## Proteins co-immunoprecipitated with Tspan15 from wild-type versus Tspan15-knockout human HEK-293T cells

ADAM10 is a membrane metalloprotease that cleaves off the extracellular part of many surface proteins, including Notch, amyloid precursor protein and cadherins. It has been proposed to associate with one of six regulatory tetraspanins, the TspanC8 group, of which Tspan15 is one. Here a Tspan15 monoclonal antibody was used to pull down proteins from wild-type HEK-293T cells, a human embryonic kidney-derived line, lysed in the mild detergent digitonin, which keeps tetraspanin complexes intact. The same pull-down from Tspan15-knockout cells serves as the control for proteins that bind the antibody or beads nonspecifically.

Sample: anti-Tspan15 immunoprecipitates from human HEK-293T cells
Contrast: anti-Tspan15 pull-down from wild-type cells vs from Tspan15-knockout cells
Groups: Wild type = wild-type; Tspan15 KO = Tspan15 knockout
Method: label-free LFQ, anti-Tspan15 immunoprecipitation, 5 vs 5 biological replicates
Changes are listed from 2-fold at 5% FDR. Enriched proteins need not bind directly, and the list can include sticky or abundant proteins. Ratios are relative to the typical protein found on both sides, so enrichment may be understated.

Of 1002 proteins tested, 2 were enriched.

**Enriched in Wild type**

| Gene name | Accession | Fold change | Replicates agreeing |
| --- | --- | --- | --- |
| ADAM10 | O14672 | 350-fold | 5/5 |
| TSPAN15 | O95858 | 15-fold | 5/5 |

Tspan15 itself and ADAM10 stand out as specifically bound, with ADAM10 enriched even more strongly than the bait. This fits ADAM10 being the main protein partner of Tspan15. The very large fold for ADAM10 mainly reflects its near-background signal in the knockout pull-down, so the exact size of that fold is not precise. The five replicates per group are independent pull-downs from a single cell line.